MIP10137p (CG5414-RA) in Drosophila melanogaster

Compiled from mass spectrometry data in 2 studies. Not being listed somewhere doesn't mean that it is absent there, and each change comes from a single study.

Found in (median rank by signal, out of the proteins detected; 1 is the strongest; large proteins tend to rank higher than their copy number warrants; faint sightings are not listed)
• head  #2400 of 5300 (1 study)

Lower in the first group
• salm knockdown vs wild type — indirect flight muscles of adult Drosophila melanogaster — 2.7× (n=2)

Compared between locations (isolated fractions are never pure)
• jump muscle vs flight muscle — Drosophila melanogaster — 1.9× lower (n=2)